FLAG-RAC1 pull-down versus empty vector in human HCT116 colorectal cancer cells

HCT116 is a human colorectal cancer cell line that carries the KRAS G13D mutation and expresses it at transforming levels. RAC1, a Rho-family GTPase that drives actin remodelling and membrane ruffling downstream of growth-factor receptors such as EGFR, was expressed with an N-terminal FLAG tag and immunoprecipitated with anti-FLAG beads. SILAC-labelled pull-downs from cells transfected with the empty vector serve as the background control, so proteins enriched over it are candidate RAC1 binding partners.

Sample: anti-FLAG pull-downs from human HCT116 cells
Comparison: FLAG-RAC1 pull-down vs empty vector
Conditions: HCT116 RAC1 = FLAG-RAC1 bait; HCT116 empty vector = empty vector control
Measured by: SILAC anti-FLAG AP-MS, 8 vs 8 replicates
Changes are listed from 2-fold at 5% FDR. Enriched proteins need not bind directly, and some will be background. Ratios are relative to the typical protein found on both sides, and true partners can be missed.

Of 1055 proteins tested, 3 were enriched.

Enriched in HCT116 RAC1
Gene	Name	Fold	Replicates agreeing	q
RAC1	Ras-related C3 botulinum toxin substrate 1	6.9×	8/8	0.0006
ARHGDIA	Rho GDP-dissociation inhibitor 1	3.4×	8/8	0.004
IQGAP1	Ras GTPase-activating-like protein IQGAP1	2.2×	8/8	0.02

Besides the bait, the enriched proteins include two well-known RAC1 partners. ARHGDIA, the Rho GDP-dissociation inhibitor, holds prenylated Rho GTPases in the cytosol in their inactive state. IQGAP1 is a scaffold that binds active RAC1 and CDC42 and links them to the actin cytoskeleton. The replicates include repeat MS runs of the same samples.